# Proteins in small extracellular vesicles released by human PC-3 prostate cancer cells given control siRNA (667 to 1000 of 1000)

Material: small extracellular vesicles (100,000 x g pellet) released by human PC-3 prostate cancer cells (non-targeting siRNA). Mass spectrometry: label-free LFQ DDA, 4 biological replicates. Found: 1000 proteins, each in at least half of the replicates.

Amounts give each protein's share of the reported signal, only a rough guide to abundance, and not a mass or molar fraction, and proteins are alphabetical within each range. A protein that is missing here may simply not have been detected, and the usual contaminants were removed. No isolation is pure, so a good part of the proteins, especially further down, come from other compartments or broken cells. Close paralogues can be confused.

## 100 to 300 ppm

| Symbol | Protein name | Usual location |
| --- | --- | --- |
| ABCE1 | ATP-binding cassette sub-family E member 1 | cytoplasm and mitochondrion |
| ALDH9A1 | 4-trimethylaminobutyraldehyde dehydrogenase | cytoplasm and cytosol |
| APRT | Adenine phosphoribosyltransferase | cytoplasm |
| BOLA2 | BolA-like protein 2 | cytoplasm and nucleus |
| CALCOCO2 | Calcium-binding and coiled-coil domain-containing protein 2 | cytoplasm and perinuclear region |
| CASKIN2 | Caskin-2 | cytoplasm |
| CD99L2 | CD99 antigen-like protein 2 | cell membrane and cell junction |
| CMBL | Carboxymethylenebutenolidase homolog | cytoplasm and cytosol |
| CNDP2 | Cytosolic non-specific dipeptidase | cytoplasm |
| DIAPH1 | Protein diaphanous homolog 1 | cell membrane and cell projection |
| DNAJB1 | DnaJ homolog subfamily B member 1 | cytoplasm and nucleus |
| DSC2 | Desmocollin-2 | cell membrane and cell junction |
| DYNLL1/DYNLL2 | Dynein light chain 1, cytoplasmic | cytoplasm and cytoskeleton |
| ECE1 | Endothelin-converting enzyme 1 | cell membrane |
| EEF1B2 | Elongation factor 1-beta |  |
| EIF5 | Eukaryotic translation initiation factor 5 | cytoplasm |
| EPS8 | Epidermal growth factor receptor kinase substrate 8 | cytoplasm and cell cortex |
| GARS1 | Glycine--tRNA ligase | cytoplasm and cell projection |
| GBE1 | 1,4-alpha-glucan-branching enzyme |  |
| GFUS | GDP-L-fucose synthase |  |
| GOT1 | Aspartate aminotransferase, cytoplasmic | cytoplasm |
| GSR | Glutathione reductase, mitochondrial | mitochondrion and cytoplasm |
| HGS | Hepatocyte growth factor-regulated tyrosine kinase substrate | cytoplasm and early endosome membrane |
| HNRNPD | Heterogeneous nuclear ribonucleoprotein D0 | nucleus and cytoplasm |
| HNRNPF | Heterogeneous nuclear ribonucleoprotein F | nucleus and nucleoplasm |
| HSP90B1 | Endoplasmin | endoplasmic reticulum and sarcoplasmic reticulum lumen |
| LAMP2 | Lysosome-associated membrane glycoprotein 2 | lysosome and endosome membrane |
| MST1R | Macrophage-stimulating protein receptor | membrane |
| NDRG3 | Protein NDRG3 |  |
| NF2 | Merlin | cell projection and filopodium membrane |
| P4HB | Protein disulfide-isomerase | endoplasmic reticulum and melanosome |
| PCNA | Proliferating cell nuclear antigen | nucleus |
| PGLS | 6-phosphogluconolactonase | cytoplasm |
| PLCD1 | 1-phosphatidylinositol 4,5-bisphosphate phosphodiesterase delta-1 |  |
| PRKAR1A | cAMP-dependent protein kinase type I-alpha regulatory subunit | cell membrane |
| PSMA3 | Proteasome subunit alpha type-3 | cytoplasm and nucleus |
| RAB12 | Ras-related protein Rab-12 | recycling endosome membrane and lysosome |
| RAB34 | Ras-related protein Rab-34 | cytoplasm and Golgi |
| ROBO1 | Roundabout homolog 1 | cell membrane and cell projection |
| RPL19 | Large ribosomal subunit protein eL19 | cytoplasm |
| RPL23 | Large ribosomal subunit protein uL14 | cytoplasm |
| RPL27A | Large ribosomal subunit protein uL15 | cytoplasm |
| RPL28 | Large ribosomal subunit protein eL28 | cytoplasm |
| RPL5 | Large ribosomal subunit protein uL18 | cytoplasm and nucleus |
| RPS25 | Small ribosomal subunit protein eS25 | cytoplasm |
| RPS6 | Small ribosomal subunit protein eS6 | cytoplasm and nucleus |
| RPSA | Small ribosomal subunit protein uS2 | cell membrane and cytoplasm |
| RUVBL1 | RuvB-like 1 | nucleus and nucleoplasm |
| RUVBL2 | RuvB-like 2 | nucleus and nucleoplasm |
| SERPINB6 | Serpin B6 | cytoplasm |
| SLC12A7 | Solute carrier family 12 member 7 | cell membrane |
| SLC39A14 | Metal cation symporter ZIP14 | cell membrane and apical cell membrane |
| SLC7A11 | Cystine/glutamate transporter | cell membrane and cell projection |
| SRM | Spermidine synthase |  |
| STAM2 | Signal transducing adapter molecule 2 | cytoplasm and early endosome membrane |
| STUB1 | E3 ubiquitin-protein ligase CHIP | cytoplasm and nucleus |
| SUMO2/SUMO4/SUMO3 | Small ubiquitin-related modifier 2 | nucleus and pml body |
| SYPL1 | Synaptophysin like 1 |  |
| TBC1D10A | TBC1 domain family member 10A | cell projection and microvillus |
| TMC6 | Transmembrane channel-like protein 6 | endoplasmic reticulum and Golgi |
| TNKS1BP1 | 182 kDa tankyrase-1-binding protein | nucleus and cytoplasm |
| TOP1 | DNA topoisomerase 1 | nucleus and nucleolus |
| TSPAN5 | Tetraspanin-5 | cell membrane |
| TUBB3 | Tubulin beta-3 chain | cytoplasm and cytoskeleton |
| UBE2V2 | Ubiquitin-conjugating enzyme E2 variant 2 |  |
| USP14 | Ubiquitin carboxyl-terminal hydrolase 14 | cytoplasm and cell membrane |
| VPS28 | Vacuolar protein sorting-associated protein 28 homolog | cell membrane and late endosome membrane |
| WWP1 | NEDD4-like E3 ubiquitin-protein ligase WWP1 | cytoplasm and cell membrane |
| XPO1 | Exportin-1 | cytoplasm and nucleus |
| ZNF185 | Zinc finger protein 185 | cytoplasm and cytoskeleton |

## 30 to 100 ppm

| Symbol | Protein | Usual location |
| --- | --- | --- |
| ABCC3 | ATP-binding cassette sub-family C member 3 | basolateral cell membrane and basal cell membrane |
| ABCF2 | ATP-binding cassette sub-family F member 2 |  |
| ABHD14B | Putative protein-lysine deacylase ABHD14B | cytoplasm and nucleus |
| ABR | Active breakpoint cluster region-related protein | cell projection and dendritic spine |
| ACP1 | Low molecular weight phosphotyrosine protein phosphatase | cytoplasm |
| ACTR1A | Alpha-centractin | cytoplasm and cytoskeleton |
| ADGRG6 | Adhesion G-protein coupled receptor G6 | cell membrane |
| ADO | 2-aminoethanethiol dioxygenase |  |
| ADRB2 | Beta-2 adrenergic receptor | cell membrane and early endosome |
| ADSL | Adenylosuccinate lyase |  |
| AFDN | Afadin | cell junction and adherens junction |
| AHNAK2 | Protein AHNAK2 | nucleus |
| AIP | AH receptor-interacting protein | cytoplasm |
| ALDH7A1 | Alpha-aminoadipic semialdehyde dehydrogenase | cytoplasm and cytosol |
| AP1B1 | AP-1 complex subunit beta-1 | Golgi and cytoplasmic vesicle |
| AP2A2 | AP-2 complex subunit alpha-2 | cell membrane and membrane |
| ARHGAP29 | Rho GTPase-activating protein 29 |  |
| ARHGEF1 | Rho guanine nucleotide exchange factor 1 | cytoplasm and membrane |
| ARPC4 | Actin-related protein 2/3 complex subunit 4 | cytoplasm and cytoskeleton |
| ARVCF | Splicing regulator ARVCF | cell junction and adherens junction |
| ATG3 | Ubiquitin-like-conjugating enzyme ATG3 | cytoplasm |
| ATP11C | Phospholipid-transporting ATPase IG | cell membrane and endoplasmic reticulum |
| ATP6V1B2 | V-type proton ATPase subunit B, brain isoform | apical cell membrane and melanosome |
| ATP9A | Probable phospholipid-transporting ATPase IIA | early endosome membrane and recycling endosome membrane |
| AURKB | Aurora kinase B | nucleus and chromosome |
| BLVRA | Biliverdin reductase A | cytoplasm and cytosol |
| BZW1 | eIF5-mimic protein 2 |  |
| CAB39 | Calcium-binding protein 39 | cytoplasm |
| CAPN7 | Calpain-7 | nucleus |
| CAPZA2 | F-actin-capping protein subunit alpha-2 |  |
| CC2D1A | Coiled-coil and C2 domain-containing protein 1A | cytoplasm and nucleus |
| CDC42BPB | Serine/threonine-protein kinase MRCK beta | cytoplasm and cell membrane |
| CDK5 | Cyclin-dependent kinase 5 | cytoplasm and nucleus |
| CHRM3 | Muscarinic acetylcholine receptor M3 | cell membrane and postsynaptic cell membrane |
| CIB1 | Calcium and integrin-binding protein 1 | membrane and cell membrane |
| CIT | Citron Rho-interacting kinase | cytoplasm |
| CLDN12 | Claudin-12 | cell junction and tight junction |
| CLMP | CXADR-like membrane protein | cell junction and tight junction |
| CLTA | Clathrin light chain A | cytoplasmic vesicle membrane and membrane |
| CNNM3 | Metal transporter CNNM3 | cell membrane |
| COL12A1 | Collagen alpha-1(XII) chain | secreted and extracellular space |
| COL18A1 | Collagen alpha-1(XVIII) chain | secreted and extracellular space |
| COPB2 | Coatomer subunit beta' | cytoplasm and cytosol |
| COPG1 | Coatomer subunit gamma-1 | cytoplasm and Golgi |
| CRYZ | Quinone oxidoreductase | cytoplasm |
| CSDE1 | Cold shock domain-containing protein E1 | cytoplasm and stress granule |
| CSNK1G1 | Casein kinase I isoform gamma-1 | cytoplasm |
| CTPS1 | CTP synthase 1 | cytoplasm and cytosol |
| CUL5 | Cullin-5 | nucleus |
| CYSTM1 | Cysteine-rich and transmembrane domain-containing protein 1 | membrane |
| DAAM1 | Disheveled-associated activator of morphogenesis 1 | cytoplasm and cytoskeleton |
| DAG1 | Dystroglycan 1 | secreted and extracellular space |
| DARS1 | Aspartate--tRNA ligase, cytoplasmic | cytoplasm and cytosol |
| DBNL | Drebrin-like protein | cytoplasm and cytoskeleton |
| DCUN1D3 | DCN1-like protein 3 | cell membrane and cytoplasm |
| DDR1 | Epithelial discoidin domain-containing receptor 1 | cell membrane and secreted |
| DDX39A/DDX39B | ATP-dependent RNA helicase DDX39A | nucleus and cytoplasm |
| DDX6 | Probable ATP-dependent RNA helicase DDX6 | cytoplasm and p-body |
| DIP2A | Disco-interacting protein 2 homolog A | cell membrane and mitochondrion |
| DLG5 | Disks large homolog 5 | cell junction and cell membrane |
| DPP9 | Dipeptidyl peptidase 9 | cytoplasm and cytosol |
| DTNA/DTNB | Dystrobrevin alpha | cytoplasm and synapse |
| DYNC1I2 | Cytoplasmic dynein 1 intermediate chain 2 | cytoplasm and cytoskeleton |
| EIF2S1 | Eukaryotic translation initiation factor 2 subunit 1 | cytoplasm and stress granule |
| EIF3B | Eukaryotic translation initiation factor 3 subunit B | cytoplasm and stress granule |
| EIF3G | Eukaryotic translation initiation factor 3 subunit G | cytoplasm and nucleus |
| EIF4A3 | Eukaryotic initiation factor 4A-III | nucleus and cytoplasm |
| EIF4G2 | Eukaryotic translation initiation factor 4 gamma 2 |  |
| ELOC | Elongin-C | nucleus |
| EPHB2 | Ephrin type-B receptor 2 | cell membrane and cell projection |
| EPS15L1 | Epidermal growth factor receptor substrate 15-like 1 | cell membrane and nucleus |
| EPS8L2 | Epidermal growth factor receptor kinase substrate 8-like protein 2 | cytoplasm and cell projection |
| ERICH5 | Glutamate-rich protein 5 |  |
| ESYT1 | Extended synaptotagmin-1 | endoplasmic reticulum and cell membrane |
| ETF1 | Eukaryotic peptide chain release factor subunit 1 | cytoplasm |
| EXOC8 | Exocyst complex component 8 | cytoplasm and perinuclear region |
| F2RL1 | Proteinase-activated receptor 2 | cell membrane |
| FARP2 | FERM, ARH/RhoGEF and pleckstrin domain protein 2 |  |
| FERMT1 | Fermitin family homolog 1 | cytoplasm and cytoskeleton |
| FKBP3 | Peptidyl-prolyl cis-trans isomerase FKBP3 | nucleus |
| FRMD8 | FERM domain-containing protein 8 | cytoplasm and cytosol |
| GABARAPL2 | Gamma-aminobutyric acid receptor-associated protein-like 2 | cytoplasmic vesicle and autophagosome |
| GANAB | Neutral alpha-glucosidase AB | endoplasmic reticulum and Golgi |
| GET3 | ATPase GET3 | cytoplasm and endoplasmic reticulum |
| GGCT | Gamma-glutamylcyclotransferase |  |
| GJA1 | Gap junction alpha-1 protein | cell membrane and cell junction |
| GLO1 | Lactoylglutathione lyase |  |
| GLRX3 | Glutaredoxin-3 | cytoplasm and cytosol |
| GMDS | GDP-mannose 4,6 dehydratase |  |
| GNA12 | Guanine nucleotide-binding protein subunit alpha-12 | cell membrane and lateral cell membrane |
| GPR39 | G-protein coupled receptor 39 | cell membrane |
| GRK6 | G protein-coupled receptor kinase 6 | membrane |
| GSK3B | Glycogen synthase kinase-3 beta | cytoplasm and nucleus |
| GSPT1 | Eukaryotic peptide chain release factor GTP-binding subunit ERF3A |  |
| GYG1 | Glycogenin-1 | cytoplasm and nucleus |
| HDLBP | Vigilin | cytoplasm and nucleus |
| HEBP1 | Heme-binding protein 1 | cytoplasm |
| HMGB1/HMGB1P1 | High mobility group protein B1 | nucleus and chromosome |
| HNRNPA3 | Heterogeneous nuclear ribonucleoprotein A3 | nucleus |
| HNRNPC | Heterogeneous nuclear ribonucleoproteins C1/C2 | nucleus |
| HNRNPH1 | Heterogeneous nuclear ribonucleoprotein H | nucleus and nucleoplasm |
| HNRNPK | Heterogeneous nuclear ribonucleoprotein K | cytoplasm and nucleus |
| HNRNPU | Heterogeneous nuclear ribonucleoprotein U | nucleus and chromosome |
| HPRT1 | Hypoxanthine-guanine phosphoribosyltransferase | cytoplasm |
| HUWE1 | E3 ubiquitin-protein ligase HUWE1 | cytoplasm and nucleus |
| ILK | Scaffold protein ILK | cell junction and focal adhesion |
| INPP5A | Inositol polyphosphate-5-phosphatase A | cell membrane and cell projection |
| KIF14 | Kinesin-like protein KIF14 | nucleus and cytoplasm |
| KIF20A | Kinesin-like protein KIF20A | Golgi and cytoplasm |
| KRAS | GTPase KRas | cell membrane and endomembrane system |
| LAMA5 | Laminin subunit alpha-5 | secreted and extracellular space |
| LAMTOR1 | Ragulator complex protein LAMTOR1 | lysosome and late endosome membrane |
| LANCL1 | Glutathione S-transferase LANCL1 | cytoplasm and cell membrane |
| LARS1 | Leucine--tRNA ligase, cytoplasmic | cytoplasm |
| LLGL1 | Lethal(2) giant larvae protein homolog 1 | early endosome membrane and Golgi |
| LRRC47 | Leucine-rich repeat-containing protein 47 |  |
| LRRC57 | Leucine-rich repeat-containing protein 57 | membrane |
| LTA4H | Leukotriene A-4 hydrolase | cytoplasm |
| MAGED2 | Melanoma-associated antigen D2 |  |
| MAP4 | Microtubule-associated protein 4 | cytoplasm and cytoskeleton |
| MAT2A | S-adenosylmethionine synthase isoform type-2 |  |
| MDH2 | Malate dehydrogenase, mitochondrial | mitochondrion |
| MET | Hepatocyte growth factor receptor | membrane and secreted |
| MID1 | E3 ubiquitin-protein ligase Midline-1 | cytoplasm and cytoskeleton |
| MMP14 | Matrix metalloproteinase-14 | cell membrane and melanosome |
| NAP1L4 | Nucleosome assembly protein 1-like 4 | nucleus and cytoplasm |
| NAPG | Gamma-soluble NSF attachment protein | membrane and Golgi |
| NARS1 | Asparagine--tRNA ligase, cytoplasmic | cytoplasm |
| NIT2 | Omega-amidase NIT2 | cytoplasm |
| NRDC | Nardilysin | mitochondrion and cell projection |
| NSFL1C | NSFL1 cofactor p47 | nucleus and Golgi |
| PA2G4 | Proliferation-associated protein 2G4 | cytoplasm and nucleus |
| PAFAH1B1 | Platelet-activating factor acetylhydrolase IB subunit beta | cytoplasm and cytoskeleton |
| PAFAH1B2 | Platelet-activating factor acetylhydrolase IB subunit alpha2 | cytoplasm |
| PAK4 | Serine/threonine-protein kinase PAK 4 | cytoplasm |
| PANK4 | 4'-phosphopantetheine phosphatase | cytoplasm |
| PANX1 | Pannexin-1 | cell membrane and endoplasmic reticulum |
| PDIA4 | Protein disulfide-isomerase A4 | endoplasmic reticulum and melanosome |
| PDLIM5 | PDZ and LIM domain protein 5 | postsynaptic density and presynapse |
| PEF1 | Peflin | cytoplasm and endoplasmic reticulum |
| PEPD | Xaa-Pro dipeptidase |  |
| PFKL | ATP-dependent 6-phosphofructokinase, liver type | cytoplasm |
| PGM5 | Phosphoglucomutase-like protein 5 | cell junction and adherens junction |
| PHACTR4 | Phosphatase and actin regulator 4 | cytoplasm and cell projection |
| PHLDA1 | Pleckstrin homology-like domain family A member 1 | cytoplasm and cytoplasmic vesicle |
| PHLDA3 | Pleckstrin homology-like domain family A member 3 | cytoplasm and membrane |
| PIN1 | Peptidyl-prolyl cis-trans isomerase NIMA-interacting 1 | nucleus and cytoplasm |
| PIP4K2A | Phosphatidylinositol 5-phosphate 4-kinase type-2 alpha | cell membrane and nucleus |
| PIP4K2C | Phosphatidylinositol 5-phosphate 4-kinase type-2 gamma | endoplasmic reticulum and cytoplasm |
| PIP4P1 | Type 1 phosphatidylinositol 4,5-bisphosphate 4-phosphatase | late endosome membrane and lysosome |
| PIP5K1A/PIPSL | Phosphatidylinositol 4-phosphate 5-kinase type-1 alpha | cell membrane and cytoplasm |
| PKP4 | Plakophilin-4 | cell junction and desmosome |
| PLCB3 | 1-phosphatidylinositol 4,5-bisphosphate phosphodiesterase beta-3 | cytoplasm and membrane |
| PLD2 | Phospholipase D2 | cell membrane |
| PLEKHB2 | Pleckstrin homology domain-containing family B member 2 | recycling endosome membrane |
| PLIN3 | Perilipin-3 | lipid droplet and endosome membrane |
| PNP | Purine nucleoside phosphorylase | cytoplasm |
| PPP2R2A | Serine/threonine-protein phosphatase 2A 55 kDa regulatory subunit B alpha isoform |  |
| PPP2R5E/PPP2R5B | Serine/threonine-protein phosphatase 2A 56 kDa regulatory subunit epsilon isoform | cytoplasm |
| PRKACA/PRKACB | cAMP-dependent protein kinase catalytic subunit alpha | cytoplasm and cell membrane |
| PRKCA | Protein kinase C alpha type | cytoplasm and cell membrane |
| PRMT5 | Protein arginine N-methyltransferase 5 | cytoplasm and nucleus |
| PRNP | Major prion protein | cell membrane and Golgi |
| PSMA4 | Proteasome subunit alpha type-4 | cytoplasm and nucleus |
| PSMB7 | Proteasome subunit beta type-7 | cytoplasm and nucleus |
| PSMC1 | 26S proteasome regulatory subunit 4 | cytoplasm and nucleus |
| PSMD3 | 26S proteasome non-ATPase regulatory subunit 3 |  |
| PTPN11 | Tyrosine-protein phosphatase non-receptor type 11 | cytoplasm and nucleus |
| PTPN23 | Tyrosine-protein phosphatase non-receptor type 23 | nucleus and cytoplasm |
| QARS1 | Glutamine--tRNA ligase | cytoplasm and cytosol |
| RAB18 | Ras-related protein Rab-18 | endoplasmic reticulum and Golgi |
| RAB32 | Ras-related protein Rab-32 | mitochondrion and cytoplasmic vesicle |
| RAB3D | Ras-related protein Rab-3D | cell membrane |
| RAB8B | Ras-related protein Rab-8B | cell membrane and cytoplasmic vesicle |
| RAB9A | Ras-related protein Rab-9A | cell membrane and endoplasmic reticulum |
| RACK1 | Small ribosomal subunit protein RACK1 | cell membrane and cytoplasm |
| RANGAP1 | Ran GTPase-activating protein 1 | cytoplasm and nucleus |
| RAP2A | Ras-related protein Rap-2a | midbody and cell projection |
| RASA3 | Ras GTPase-activating protein 3 | cell membrane |
| RIT1 | GTP-binding protein Rit1 | cell membrane |
| RPA1 | Replication protein A 70 kDa DNA-binding subunit | nucleus and pml body |
| RPL10A | Large ribosomal subunit protein uL1 | cytoplasm |
| RPL11 | Large ribosomal subunit protein uL5 | nucleus and nucleolus |
| RPL9 | Large ribosomal subunit protein uL6 | cytoplasm |
| RPS27 | Small ribosomal subunit protein eS27 | cytoplasm and nucleus |
| RPS5 | Small ribosomal subunit protein uS7 | cytoplasm and nucleus |
| RRM1 | Ribonucleoside-diphosphate reductase large subunit | cytoplasm |
| RTCB | RNA-splicing ligase RtcB homolog | nucleus and cytoplasm |
| S100A9 | Protein S100-A9 | secreted and cytoplasm |
| SAR1A | Small COPII coat GTPase SAR1A | endoplasmic reticulum and Golgi |
| SCAMP1 | Secretory carrier-associated membrane protein 1 | Golgi and recycling endosome membrane |
| SDC4 | Syndecan-4 | membrane and secreted |
| SERPINB1 | Leukocyte elastase inhibitor | secreted and cytoplasm |
| SHISA2 | Protein shisa-2 homolog | endoplasmic reticulum |
| SHISA3 | Protein shisa-3 homolog | endoplasmic reticulum |
| SLC16A2 | Monocarboxylate transporter 8 | cell membrane and apical cell membrane |
| SLC26A2 | Sulfate transporter | cell membrane and apical cell membrane |
| SLC31A1 | High affinity copper uptake protein 1 | cell membrane and early endosome membrane |
| SLC35F2 | Solute carrier family 35 member F2 | membrane |
| SLC39A10 | Zinc transporter ZIP10 | cell membrane and apical cell membrane |
| SLC43A3 | Equilibrative nucleobase transporter 1 | basolateral cell membrane |
| SLC46A1 | Proton-coupled folate transporter | cell membrane and apical cell membrane |
| SLC6A8 | Sodium- and chloride-dependent creatine transporter 1 | cell membrane and apical cell membrane |
| SMAD3/SMAD2/SMAD9 | Mothers against decapentaplegic homolog 3 | cytoplasm and nucleus |
| SMS | Spermine synthase |  |
| SNX12 | Sorting nexin-12 | membrane |
| SNX17 | Sorting nexin-17 | cytoplasm and early endosome |
| SORD | Sorbitol dehydrogenase | mitochondrion and cell projection |
| SPAG9 | C-Jun-amino-terminal kinase-interacting protein 4 | cytoplasm and perinuclear region |
| SPRED1 | Sprouty-related, EVH1 domain-containing protein 1 | cell membrane and membrane |
| SRP14 | Signal recognition particle 14 kDa protein | cytoplasm |
| SRSF3 | Serine/arginine-rich splicing factor 3 | nucleus and cytoplasm |
| ST13/ST13P4/ST13P5 | Hsc70-interacting protein | cytoplasm |
| ST14 | Suppressor of tumorigenicity 14 protein | membrane |
| STAM | Signal transducing adapter molecule 1 | cytoplasm and early endosome membrane |
| STAT1 | Signal transducer and activator of transcription 1-alpha/beta | cytoplasm and nucleus |
| STRAP | Serine-threonine kinase receptor-associated protein | cytoplasm and nucleus |
| STX12 | Syntaxin-12 | endosome membrane and Golgi |
| SVIP | Small VCP/p97-interacting protein | membrane and smooth endoplasmic reticulum membrane |
| SYNCRIP | Heterogeneous nuclear ribonucleoprotein Q | cytoplasm and microsome |
| SYTL2 | Synaptotagmin-like protein 2 | cytoplasm and cell membrane |
| TAX1BP1 | Tax1-binding protein 1 | cytoplasm and mitochondrion |
| TBC1D10B | TBC1 domain family member 10B | cytoplasm and cell membrane |
| TCIRG1 | V-type proton ATPase 116 kDa subunit a 3 | membrane |
| TIA1/TIAL1 | Cytotoxic granule associated RNA binding protein TIA1 | nucleus and cytoplasm |
| TMBIM1 | Protein lifeguard 3 | membrane and lysosome |
| TMEM106B | Transmembrane protein 106B | late endosome membrane and lysosome |
| TMEM237 | Transmembrane protein 237 | membrane and cell projection |
| TMEM59 | Transmembrane protein 59 | late endosome membrane and lysosome |
| TNC | Tenascin | secreted and extracellular space |
| TNFRSF10A | Tumor necrosis factor receptor superfamily member 10A | cell membrane and membrane raft |
| TNFRSF10B | Tumor necrosis factor receptor superfamily member 10B | membrane |
| TOLLIP | Toll-interacting protein | cytoplasm and endosome |
| TPBG | Trophoblast glycoprotein | cell membrane |
| TRIM25 | E3 ubiquitin/ISG15 ligase TRIM25 | cytoplasm and stress granule |
| TRIM47 | E3 ubiquitin-protein ligase TRIM47 | cytoplasm and nucleus |
| UAP1 | UDP-N-acetylhexosamine pyrophosphorylase | cytoplasm and cytosol |
| UBE2D3 | Ubiquitin-conjugating enzyme E2 D3 | cell membrane and endosome membrane |
| UCHL3 | Ubiquitin carboxyl-terminal hydrolase isozyme L3 | cytoplasm |
| UGP2 | UTP--glucose-1-phosphate uridylyltransferase | cytoplasm |
| UPF1 | Regulator of nonsense transcripts 1 | cytoplasm and p-body |
| USO1 | General vesicular transport factor p115 | cytoplasm and cytosol |
| USP6NL | USP6 N-terminal-like protein | Golgi and cytoplasmic vesicle |
| VARS1 | Valine--tRNA ligase |  |
| VCAN | Versican core protein | secreted and extracellular space |
| VPS26A | Vacuolar protein sorting-associated protein 26A | cytoplasm and endosome membrane |
| VPS35 | Vacuolar protein sorting-associated protein 35 | cytoplasm and membrane |
| VPS4A | Vacuolar protein sorting-associated protein 4A | late endosome membrane and midbody |
| VTI1B | Vesicle transport through interaction with t-SNAREs homolog 1B | early endosome membrane and late endosome membrane |
| WARS1 | Tryptophan--tRNA ligase, cytoplasmic | cytoplasm |
| WDR48 | WD repeat-containing protein 48 | nucleus and cytoplasm |
| YARS1 | Tyrosine--tRNA ligase, cytoplasmic | cytoplasm and nucleus |
| ZDHHC18 | Palmitoyltransferase ZDHHC18 | Golgi |

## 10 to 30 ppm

| Gene | Description | Usual location |
| --- | --- | --- |
| CAST | Calpastatin |  |
| CAT | Catalase | peroxisome |
| CDCA8 | Borealin | nucleus and nucleolus |
| CNNM4 | Metal transporter CNNM4 | cell membrane |
| MBLAC2 | Acyl-coenzyme A thioesterase MBLAC2 | endoplasmic reticulum and cell membrane |
| MPP7 | MAGUK p55 subfamily member 7 | membrane and lateral cell membrane |
| PPFIA1 | Liprin-alpha-1 | cytoplasm and cell cortex |
| SLC7A1 | High affinity cationic amino acid transporter 1 | cell membrane |
| SSBP1 | Single-stranded DNA-binding protein, mitochondrial | mitochondrion |
| STK38 | Serine/threonine-protein kinase 38 | nucleus and cytoplasm |
| XPNPEP1 | Xaa-Pro aminopeptidase 1 | cytoplasm and cytosol |